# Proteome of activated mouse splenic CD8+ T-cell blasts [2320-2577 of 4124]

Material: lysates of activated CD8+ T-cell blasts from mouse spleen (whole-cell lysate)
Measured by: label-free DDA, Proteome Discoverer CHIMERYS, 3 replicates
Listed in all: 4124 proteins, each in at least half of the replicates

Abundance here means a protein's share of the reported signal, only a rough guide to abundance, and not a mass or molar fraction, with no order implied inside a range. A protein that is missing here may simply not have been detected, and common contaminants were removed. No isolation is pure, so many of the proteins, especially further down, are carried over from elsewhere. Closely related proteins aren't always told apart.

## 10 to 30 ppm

| symbol | accession | protein | known location |
| --- | --- | --- | --- |
| Aak1 | Q3UHJ0 | AP2-associated protein kinase 1 | cell membrane and membrane |
| Abi3 | Q8BYZ1 | ABI gene family member 3 | cytoplasm |
| Abr | Q5SSL4 | Active breakpoint cluster region-related protein | cell projection and dendritic spine |
| Acot2 | Q9QYR9 | Acyl-coenzyme A thioesterase 2, mitochondrial | mitochondrion |
| Actr10 | Q9QZB7 | Actin-related protein 10 | cytoplasm and cytoskeleton |
| Actr1b | Q8R5C5 | Beta-centractin | cytoplasm and cytoskeleton |
| Adnp | Q9Z103 | Activity-dependent neuroprotector homeobox protein | nucleus and chromosome |
| Agk | Q9ESW4 | Acylglycerol kinase, mitochondrial | mitochondrion |
| Ankrd17 | Q99NH0 | Ankyrin repeat domain-containing protein 17 | cytoplasm and nucleus |
| Ap3d1 | O54774 | AP-3 complex subunit delta-1 | cytoplasm and Golgi |
| Arglu1 | Q3UL36 | Arginine and glutamate-rich protein 1 | nucleus and chromosome |
| Arl2 | Q9D0J4 | ADP-ribosylation factor-like protein 2 | mitochondrion and cytoplasm |
| Arl3 | Q9WUL7 | ADP-ribosylation factor-like protein 3 | Golgi and cytoplasm |
| Armc10 | Q9D0L7 | Armadillo repeat-containing protein 10 | endoplasmic reticulum and mitochondrion |
| Armc6 | Q8BNU0 | Armadillo repeat-containing protein 6 |  |
| Arpc1a | Q9R0Q6 | Actin-related protein 2/3 complex subunit 1A | cytoplasm and cytoskeleton |
| Asb6 | Q91ZU1 | Ankyrin repeat and SOCS box protein 6 | cytoplasm |
| Asf1a | Q9CQE6 | Histone chaperone ASF1A | nucleus and chromosome |
| Asf1b | Q9DAP7 | Histone chaperone ASF1B | nucleus and cytoplasm |
| Ash2l | Q91X20 | Set1/Ash2 histone methyltransferase complex subunit ASH2 | nucleus |
| Atp6v0d1 | P51863 | V-type proton ATPase subunit d 1 | membrane and lysosome |
| Babam2 | Q8K3W0 | BRISC and BRCA1-A complex member 2 | cytoplasm and nucleus |
| Bcap29 | Q61334 | B-cell receptor-associated protein 29 | endoplasmic reticulum |
| Bcl2l1 | Q64373 | Bcl-2-like protein 1 | mitochondrion and nucleus |
| Becn1 | O88597 | Beclin-1 | cytoplasm and Golgi |
| Bola2 | Q8BGS2 | BolA-like protein 2 | cytoplasm and nucleus |
| Calhm6 | Q8C9E8 | Calcium homeostasis modulator protein 6 | cell membrane |
| Ccdc25 | Q78PG9 | Coiled-coil domain-containing protein 25 | cell membrane and endomembrane system |
| Ccnk | O88874 | Cyclin-K | nucleus |
| Cdca8 | Q8BHX3 | Borealin | nucleus and nucleolus |
| Cdk7 | Q03147 | Cyclin-dependent kinase 7 | nucleus and cytoplasm |
| Cggbp1 | Q8BHG9 | CGG triplet repeat-binding protein 1 | nucleus |
| Chd8 | Q09XV5 | Chromodomain-helicase-DNA-binding protein 8 | nucleus |
| Chic2 | Q9D9G3 | Cysteine-rich hydrophobic domain-containing protein 2 | membrane and Golgi |
| Chtop | Q9CY57 | Chromatin target of PRMT1 protein | nucleus and nucleolus |
| Ciapin1 | Q8WTY4 | Anamorsin | cytoplasm and nucleus |
| Cip2a | Q8BWY9 | Protein CIP2A | cytoplasm and chromosome |
| Clptm1 | Q8VBZ3 | Putative lipid scramblase CLPTM1 | membrane |
| Cmss1 | Q9CZT6 | Protein CMSS1 |  |
| Cnot9 | Q9JKY0 | CCR4-NOT transcription complex subunit 9 | nucleus and cytoplasm |
| Crip1 | P63254 | Cysteine-rich protein 1 |  |
| Crot | Q9DC50 | Peroxisomal carnitine O-octanoyltransferase | peroxisome |
| Cstf2 | Q8BIQ5 | Cleavage stimulation factor subunit 2 | nucleus |
| Ctbp1 | O88712 | C-terminal-binding protein 1 | cytoplasm and nucleus |
| Ctsc | P97821 | Dipeptidyl peptidase 1 | lysosome |
| Ctu2 | Q3U308 | Cytoplasmic tRNA 2-thiolation protein 2 | cytoplasm |
| Czib | Q8BHG2 | CXXC motif containing zinc binding protein |  |
| Dcp1a | Q91YD3 | mRNA-decapping enzyme 1A | cytoplasm and p-body |
| Ddx41 | Q91VN6 | Probable ATP-dependent RNA helicase DDX41 | nucleus and cytoplasm |
| Decr1 | Q9CQ62 | 2,4-dienoyl-CoA reductase [(3E)-enoyl-CoA-producing], mitochondrial | mitochondrion |
| Dennd4b | Q3U1Y4 | DENN domain-containing protein 4B | Golgi |
| Derl1 | Q99J56 | Derlin-1 | endoplasmic reticulum |
| Dgcr8 | Q9EQM6 | Microprocessor complex subunit DGCR8 | nucleus and nucleolus |
| Dglucy | Q8BH86 | D-glutamate cyclase, mitochondrial | mitochondrion |
| Dhodh | O35435 | Dihydroorotate dehydrogenase (quinone), mitochondrial | mitochondrion |
| Dhx29 | Q6PGC1 | ATP-dependent RNA helicase DHX29 | cytoplasm |
| Dlgap4 | B1AZP2 | Disks large-associated protein 4 | membrane |
| Dlgap5 | Q8K4R9 | Disks large-associated protein 5 | nucleus and cytoplasm |
| Dnaja3 | Q99M87 | DnaJ homolog subfamily A member 3, mitochondrial | mitochondrion and cytoplasm |
| Dnajc11 | Q5U458 | DnaJ homolog subfamily C member 11 | mitochondrion |
| Dpf2 | Q61103 | Zinc finger protein ubi-d4 | nucleus and cytoplasm |
| DSCC1 | Q14AI0 | Sister chromatid cohesion protein DCC1 | nucleus |
| Edc3 | Q8K2D3 | Enhancer of mRNA-decapping protein 3 | cytoplasm and p-body |
| Efl1 | Q8C0D5 | Elongation factor-like GTPase 1 |  |
| Eif4a2 | P10630 | Eukaryotic initiation factor 4A-II |  |
| Emc2 | Q9CRD2 | ER membrane protein complex subunit 2 | endoplasmic reticulum |
| Enah | Q03173 | Protein enabled homolog | cytoplasm and cytoskeleton |
| Enoph1 | Q8BGB7 | Enolase-phosphatase E1 | cytoplasm and nucleus |
| Epb41 | P48193 | Protein 4.1 | nucleus and cytoplasm |
| Eps15 | P42567 | Epidermal growth factor receptor substrate 15 | cytoplasm and cell membrane |
| Eps15l1 | Q60902 | Epidermal growth factor receptor substrate 15-like 1 | cell membrane and nucleus |
| Exoc6 | Q8R313 | Exocyst complex component 6 | cytoplasm and perinuclear region |
| Exoc8 | Q6PGF7 | Exocyst complex component 8 | cytoplasm and perinuclear region |
| Fads1 | Q920L1 | Acyl-CoA (8-3)-desaturase | endoplasmic reticulum and mitochondrion |
| Faf2 | Q3TDN2 | FAS-associated factor 2 | cytoplasm and lipid droplet |
| Fam136a | Q9CR98 | Protein FAM136A |  |
| Fam50a | Q9WV03 | Protein FAM50A | nucleus |
| Fcsk | Q7TMC8 | L-fucose kinase |  |
| Fdxr | Q61578 | NADPH:adrenodoxin oxidoreductase, mitochondrial | mitochondrion |
| Flot2 | Q60634 | Flotillin-2 | cell membrane and membrane |
| Fmr1 | P35922 | Fragile X messenger ribonucleoprotein 1 | cytoplasm and cytoplasmic ribonucleoprotein granule |
| Fnta | Q61239 | Protein farnesyltransferase/geranylgeranyltransferase type-1 subunit alpha |  |
| Frg1 | P97376 | Protein FRG1 | nucleus and cajal body |
| Ftl1 | P29391 | Ferritin light chain 1 | cytoplasm and cytoplasmic vesicle |
| Get4 | Q9D1H7 | Golgi to ER traffic protein 4 homolog | cytoplasm and cytosol |
| Gmpr2 | Q99L27 | GMP reductase 2 |  |
| Gnl1 | P36916 | Guanine nucleotide-binding protein-like 1 |  |
| Gpr55 | Q3UJF0 | G-protein coupled receptor 55 | cell membrane |
| Guk1 | Q64520 | Guanylate kinase | photoreceptor inner segment and cytoplasm |
| Gyg1 | Q9R062 | Glycogenin-1 | cytoplasm and nucleus |
| Hadh | Q61425 | Hydroxyacyl-coenzyme A dehydrogenase, mitochondrial | mitochondrion and nucleus |
| Hccs | P53702 | Holocytochrome c-type synthase | mitochondrion and membrane |
| Hdgfl2 | Q3UMU9 | Hepatoma-derived growth factor-related protein 2 | cytoplasm and nucleus |
| Helb | Q6NVF4 | DNA helicase B | nucleus and cytoplasm |
| Hibch | Q8QZS1 | 3-hydroxyisobutyryl-CoA hydrolase, mitochondrial | mitochondrion |
| Hmgb3 | O54879 | High mobility group protein B3 | nucleus and chromosome |
| Hpf1 | Q8CFE2 | Histone PARylation factor 1 | chromosome and nucleus |
| Htatip2 | Q9Z2G9 | Protein HTATIP2 | cytoplasm |
| IntS13 | Q8QZV7 | Integrator complex subunit 13 | nucleus and cytoplasm |
| Isg15 | Q64339 | Ubiquitin-like protein ISG15 | cytoplasm and secreted |
| Iws1 | Q8C1D8 | Protein IWS1 homolog | nucleus |
| Kdm2a | P59997 | Lysine-specific demethylase 2A | nucleus and nucleoplasm |
| Kdm5a | Q3UXZ9 | Lysine-specific demethylase 5A | nucleus and nucleolus |
| Kdm6b | Q5NCY0 | Lysine-specific demethylase 6B | nucleus |
| Kif22 | Q3V300 | Kinesin-like protein KIF22 | nucleus and cytoplasm |
| Kif2c | Q922S8 | Kinesin-like protein KIF2C | cytoplasm and cytoskeleton |
| Lamp2 | P17047 | Lysosome-associated membrane glycoprotein 2 | lysosome and endosome membrane |
| Lancl2 | Q9JJK2 | LanC-like protein 2 | nucleus and cytoplasm |
| Ldhb | P16125 | L-lactate dehydrogenase B chain | cytoplasm and mitochondrion |
| Lin7c | O88952 | Protein lin-7 homolog C | cell membrane and basolateral cell membrane |
| Lnpk | Q7TQ95 | Endoplasmic reticulum junction formation protein lunapark | endoplasmic reticulum |
| Lpxn | Q99N69 | Leupaxin | cytoplasm and cell junction |
| Lrch4 | Q921G6 | Leucine-rich repeat and calponin homology domain-containing protein 4 | cell membrane |
| Lsm4 | Q9QXA5 | U6 snRNA-associated Sm-like protein LSm4 | nucleus |
| Ltn1 | Q6A009 | E3 ubiquitin-protein ligase listerin | cytoplasm and cytosol |
| Macroh2a2 | Q8CCK0 | Core histone macro-H2A.2 | nucleus and chromosome |
| Man1a1 | P45700 | Mannosyl-oligosaccharide 1,2-alpha-mannosidase IA | Golgi |
| Man2b1 | O09159 | Lysosomal alpha-mannosidase | lysosome |
| Map2k4 | P47809 | Dual specificity mitogen-activated protein kinase kinase 4 | cytoplasm and nucleus |
| Mast3 | Q3U214 | Microtubule-associated serine/threonine-protein kinase 3 | cytoplasm |
| Mbd3 | Q9Z2D8 | Methyl-CpG-binding domain protein 3 | nucleus and chromosome |
| Mcl1 | P97287 | Induced myeloid leukemia cell differentiation protein Mcl-1 homolog | membrane and cytoplasm |
| Mesd | Q9ERE7 | LRP chaperone MESD | endoplasmic reticulum |
| Mettl1 | Q9Z120 | tRNA (guanine-N(7)-)-methyltransferase | nucleus |
| Mfap1a | C0HKD8 | Microfibrillar-associated protein 1A | nucleus |
| Mgat1 | P27808 | Alpha-1,3-mannosyl-glycoprotein 2-beta-N-acetylglucosaminyltransferase | Golgi and cytoplasm |
| Mgat2 | Q921V5 | Alpha-1,6-mannosyl-glycoprotein 2-beta-N-acetylglucosaminyltransferase | Golgi |
| Mien1 | Q9CQ86 | Migration and invasion enhancer 1 | cytoplasm and cytosol |
| Mlkl | Q9D2Y4 | Mixed lineage kinase domain-like protein | cytoplasm and cell membrane |
| Mrpl15 | Q9CPR5 | Large ribosomal subunit protein uL15m | mitochondrion |
| Mrpl45 | Q9D0Q7 | Large ribosomal subunit protein mL45 | mitochondrion |
| Mrpl9 | Q99N94 | Large ribosomal subunit protein bL9m | mitochondrion |
| Mrps15 | Q9DC71 | Small ribosomal subunit protein uS15m | mitochondrion |
| Mrps26 | Q80ZS3 | Small ribosomal subunit protein mS26 | mitochondrion |
| Mrps5 | Q99N87 | Small ribosomal subunit protein uS5m | mitochondrion |
| Msantd2 | Q6NZR2 | Myb/SANT-like DNA-binding domain-containing protein 2 |  |
| Mtor | Q9JLN9 | Serine/threonine-protein kinase mTOR | lysosome and endoplasmic reticulum |
| Mvd | Q99JF5 | Diphosphomevalonate decarboxylase | cytoplasm |
| Nab2 | Q61127 | NGFI-A-binding protein 2 | nucleus |
| Ncdn | Q9Z0E0 | Neurochondrin | cytoplasm and cytosol |
| Ndufs8 | Q8K3J1 | NADH dehydrogenase [ubiquinone] iron-sulfur protein 8, mitochondrial | mitochondrion |
| Nek7 | Q9ES74 | Serine/threonine-protein kinase Nek7 | nucleus and cytoplasm |
| Nelfcd | Q922L6 | Negative elongation factor D | nucleus |
| Nif3l1 | Q9EQ80 | NIF3-like protein 1 | cytoplasm and nucleus |
| Nipsnap1 | O55125 | Protein NipSnap homolog 1 | mitochondrion |
| Nln | Q91YP2 | Neurolysin, mitochondrial | mitochondrion and cytoplasm |
| Nlrc3 | Q5DU56 | Protein NLRC3 | cytoplasm |
| Nop53 | Q8BK35 | Ribosome biogenesis protein NOP53 | nucleus and nucleolus |
| Nras | P08556 | GTPase NRas | cell membrane and Golgi |
| Nrbp1 | Q99J45 | Nuclear receptor-binding protein | cytoplasm and cell cortex |
| Nt5e | Q61503 | 5'-nucleotidase | cell membrane |
| Nup188 | Q6ZQH8 | Nucleoporin NUP188 | nucleus and nuclear pore complex |
| Oard1 | Q8R5F3 | ADP-ribose glycohydrolase OARD1 | nucleus and nucleoplasm |
| Ogn | Q62000 | Mimecan | secreted and extracellular space |
| Orc3 | Q9JK30 | Origin recognition complex subunit 3 | nucleus and chromosome |
| Ovca2 | Q9D7E3 | Esterase OVCA2 |  |
| P10404 | P10404 | MLV-related proviral Env polyprotein | virion membrane and cell membrane |
| Paat | Q9D2Q3 | ATPase PAAT | cytoplasm and mitochondrion |
| Pacs1 | Q8K212 | Phosphofurin acidic cluster sorting protein 1 | Golgi |
| Pafah1b2 | Q61206 | Platelet-activating factor acetylhydrolase IB subunit alpha2 | cytoplasm |
| Pank4 | Q80YV4 | 4'-phosphopantetheine phosphatase | cytoplasm |
| Pbk | Q9JJ78 | Lymphokine-activated killer T-cell-originated protein kinase |  |
| Pcca | Q91ZA3 | Propionyl-CoA carboxylase alpha chain, mitochondrial | mitochondrion |
| Pcyox1 | Q9CQF9 | Prenylcysteine oxidase 1 | lysosome |
| Pde12 | Q3TIU4 | 2',5'-phosphodiesterase 12 | mitochondrion |
| Pdlim2 | Q8R1G6 | PDZ and LIM domain protein 2 | cytoplasm and cytoskeleton |
| Pdpk1 | Q9Z2A0 | 3-phosphoinositide-dependent protein kinase 1 | cytoplasm and nucleus |
| Pfdn6 | Q03958 | Prefoldin subunit 6 |  |
| Plpbp | Q9Z2Y8 | Pyridoxal phosphate homeostasis protein |  |
| Plxnd1 | Q3UH93 | Plexin-D1 | cell membrane and cell projection |
| Pnisr | A2AJT4 | Arginine/serine-rich protein PNISR | nucleus |
| Pole | Q9WVF7 | DNA polymerase epsilon catalytic subunit A | nucleus |
| Polr1f | Q78WZ7 | DNA-directed RNA polymerase I subunit RPA43 | nucleus and nucleolus |
| Ppil4 | Q9CXG3 | Peptidyl-prolyl cis-trans isomerase-like 4 | nucleus |
| Ppp2ca | P63330 | Serine/threonine-protein phosphatase 2A catalytic subunit alpha isoform | cytoplasm and nucleus |
| Preb | Q9WUQ2 | Guanine nucleotide-exchange factor SEC12 | endoplasmic reticulum and nucleus |
| Prkab1 | Q9R078 | 5'-AMP-activated protein kinase subunit beta-1 |  |
| Prkar2a | P12367 | cAMP-dependent protein kinase type II-alpha regulatory subunit | cytoplasm and cell membrane |
| Prkca | P20444 | Protein kinase C alpha type | cytoplasm and cell membrane |
| Prmt3 | Q922H1 | Protein arginine N-methyltransferase 3 | cytoplasm and cytosol |
| Prorsd1 | Q9D820 | Prolyl-tRNA synthetase associated domain-containing protein 1 |  |
| Psmg3 | Q9CZH3 | Proteasome assembly chaperone 3 |  |
| Ptgfrn | Q9WV91 | Prostaglandin F2 receptor negative regulator | endoplasmic reticulum and Golgi |
| Ptpn23 | Q6PB44 | Tyrosine-protein phosphatase non-receptor type 23 | nucleus and cytoplasm |
| Pttg1ip | Q8R143 | Pituitary tumor-transforming gene 1 protein-interacting protein | cell membrane and cytoplasm |
| Rab4b | Q91ZR1 | Ras-related protein Rab-4B | cell membrane and early endosome membrane |
| Rab5a | Q9CQD1 | Ras-related protein Rab-5A | cell membrane and early endosome membrane |
| Rasa2 | P58069 | Ras GTPase-activating protein 2 | cell membrane |
| Rbm19 | Q8R3C6 | Probable RNA-binding protein 19 | nucleus and nucleolus |
| Rcor1 | Q8CFE3 | REST corepressor 1 | nucleus |
| Rftn1 | Q6A0D4 | Raftlin | cell membrane and cytoplasm |
| Rgs14 | P97492 | Regulator of G-protein signaling 14 | nucleus and pml body |
| Rin3 | P59729 | Ras and Rab interactor 3 | cytoplasm and cytoplasmic vesicle |
| Rnf114 | Q9ET26 | E3 ubiquitin-protein ligase RNF114 | cytoplasm and nucleus |
| Rnf20 | Q5DTM8 | E3 ubiquitin-protein ligase BRE1A | nucleus |
| Rsl24d1 | Q99L28 | Probable ribosome biogenesis protein RLP24 | nucleus and nucleolus |
| S100a10 | P08207 | Protein S100-A10 |  |
| Scaf8 | Q6DID3 | SR-related and CTD-associated factor 8 | nucleus |
| Scamp3 | O35609 | Secretory carrier-associated membrane protein 3 | membrane |
| Scpep1 | Q920A5 | Retinoid-inducible serine carboxypeptidase | secreted |
| Sec11c | Q9D8V7 | Signal peptidase complex catalytic subunit SEC11C | endoplasmic reticulum |
| Sepsecs | Q6P6M7 | O-phosphoseryl-tRNA(Sec) selenium transferase | cytoplasm |
| Sgpl1 | Q8R0X7 | Sphingosine-1-phosphate lyase 1 | endoplasmic reticulum |
| Sh2d1a | O88890 | SH2 domain-containing protein 1A | cytoplasm |
| Sh3bgrl | Q9JJU8 | Adapter Sh3bgrl | cytoplasm and cytosol |
| Skic2 | Q6NZR5 | Superkiller complex protein 2 | nucleus and cytoplasm |
| Slc39a6 | Q8C145 | Zinc transporter ZIP6 | cell membrane and cell projection |
| Sltm | Q8CH25 | SAFB-like transcription modulator | nucleus |
| Snrnp27 | Q8K194 | U4/U6.U5 small nuclear ribonucleoprotein 27 kDa protein | nucleus |
| Sntb1 | Q99L88 | Beta-1-syntrophin | cell membrane and sarcolemma |
| Spag9 | Q58A65 | C-Jun-amino-terminal kinase-interacting protein 4 | cytoplasm and perinuclear region |
| Sptlc1 | O35704 | Serine palmitoyltransferase 1 | endoplasmic reticulum |
| Srgap2 | Q91Z67 | SLIT-ROBO Rho GTPase-activating protein 2 | cell membrane and cell projection |
| Srp19 | Q9D7A6 | Signal recognition particle 19 kDa protein | cytoplasm and nucleus |
| Ssbp1 | Q9CYR0 | Single-stranded DNA-binding protein, mitochondrial | mitochondrion |
| Stxbp3 | Q60770 | Syntaxin-binding protein 3 | cytoplasm and cytosol |
| Svil | Q8K4L3 | Supervillin | cell membrane and cytoplasm |
| Syne1 | Q6ZWR6 | Nesprin-1 | nucleus and cytoplasm |
| Tada1 | Q99LM9 | Transcriptional adapter 1 | nucleus |
| Taf2 | Q8C176 | Transcription initiation factor TFIID subunit 2 | nucleus |
| Tbce | Q8CIV8 | Tubulin-specific chaperone E | cytoplasm and cytoskeleton |
| Tecpr1 | Q80VP0 | Tectonin beta-propeller repeat-containing protein 1 | cytoplasmic vesicle and autophagosome membrane |
| Tfam | P40630 | Transcription factor A, mitochondrial | mitochondrion and nucleus |
| Thap11 | Q9JJD0 | THAP domain-containing protein 11 | nucleus and cytoplasm |
| Timm13 | P62075 | Mitochondrial import inner membrane translocase subunit Tim13 | mitochondrion |
| Timm23 | Q9WTQ8 | Mitochondrial import inner membrane translocase subunit Tim23 | mitochondrion |
| Tle3 | Q08122 | Transducin-like enhancer protein 3 | nucleus |
| Tmem109 | Q3UBX0 | Voltage-gated monoatomic cation channel TMEM109 | nucleus and endoplasmic reticulum |
| Tmem43 | Q9DBS1 | Transmembrane protein 43 | endoplasmic reticulum and nucleus |
| Tnfaip8l2 | Q9D8Y7 | Tumor necrosis factor alpha-induced protein 8-like protein 2 | cytoplasm and nucleus |
| Trabd | Q99JY4 | TraB domain-containing protein |  |
| Trappc5 | Q9CQA1 | Trafficking protein particle complex subunit 5 | Golgi and endoplasmic reticulum |
| Trim33 | Q99PP7 | E3 ubiquitin-protein ligase TRIM33 | nucleus |
| Trmt1l | A2RSY6 | tRNA (guanine(27)-N(2))-dimethyltransferase | nucleus and nucleolus |
| Trmt5 | Q9D0C4 | tRNA (guanine(37)-N(1))-methyltransferase | mitochondrion and nucleus |
| Tti2 | Q8BGV4 | TELO2-interacting protein 2 |  |
| Uap1l1 | Q3TW96 | UDP-N-acetylhexosamine pyrophosphorylase-like protein 1 |  |
| Uba7 | Q9DBK7 | Ubiquitin-like modifier-activating enzyme 7 | cytoplasm and nucleus |
| Ubc | P0CG50 | Polyubiquitin-C | cytoplasm and nucleus |
| Ube2o | Q6ZPJ3 | (E3-independent) E2 ubiquitin-conjugating enzyme UBE2O | cytoplasm and nucleus |
| Ube2s | Q921J4 | Ubiquitin-conjugating enzyme E2 S |  |
| Ube3d | Q8BX13 | E3 ubiquitin-protein ligase E3D | cytoplasm |
| Ufl1 | Q8CCJ3 | E3 UFM1-protein ligase 1 | endoplasmic reticulum and cytoplasm |
| Unc119 | Q9Z2R6 | Protein unc-119 homolog A | cytoplasm and cytoskeleton |
| Unc119b | Q8C4B4 | Protein unc-119 homolog B | cell projection and cilium |
| Usp3 | Q91W36 | Ubiquitin carboxyl-terminal hydrolase 3 | nucleus and cytoplasm |
| Vamp2 | P63044 | Vesicle-associated membrane protein 2 | cytoplasmic vesicle and secretory vesicle |
| Vat1 | Q62465 | Synaptic vesicle membrane protein VAT-1 homolog | cytoplasm and mitochondrion |
| Virma | A2AIV2 | Protein virilizer homolog | nucleus and nucleoplasm |
| Vps45 | P97390 | Vacuolar protein sorting-associated protein 45 | Golgi and endosome membrane |
| Vti1b | O88384 | Vesicle transport through interaction with t-SNAREs homolog 1B | early endosome membrane and late endosome membrane |
| Wdr26 | Q8C6G8 | WD repeat-containing protein 26 | cytoplasm and nucleus |
| Wdr4 | Q9EP82 | tRNA (guanine-N(7)-)-methyltransferase non-catalytic subunit WDR4 | nucleus and chromosome |
| Wdr76 | A6PWY4 | WD repeat-containing protein 76 |  |
| Wwp1 | Q8BZZ3 | NEDD4-like E3 ubiquitin-protein ligase WWP1 | cytoplasm and cell membrane |
| Yars2 | Q8BYL4 | Tyrosine--tRNA ligase, mitochondrial | mitochondrion |
| Yif1b | Q9CX30 | Protein YIF1B | endoplasmic reticulum and Golgi |
| Ythdc2 | B2RR83 | 3'-5' RNA helicase YTHDC2 | cytoplasm and perinuclear region |